**Emiliania huxleyi EMIHUDRAFT_437926 Isobutyryl-CoA dehydrogenase, mitochondrial**

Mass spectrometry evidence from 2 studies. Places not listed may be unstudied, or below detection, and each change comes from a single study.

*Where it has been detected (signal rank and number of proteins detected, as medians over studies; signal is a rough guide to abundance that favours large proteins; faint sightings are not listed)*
  cultured cells: #1000 of 2300 (2 studies, 670 to 1400)

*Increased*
  100 nM HHQ vs DMSO control [Emiliania huxleyi cultures]: 2.1-fold (n=4)
  100 ng/ml HHQ vs DMSO vehicle control [axenic Emiliania huxleyi CCMP2090 cultures]: 2.2-fold (n=4)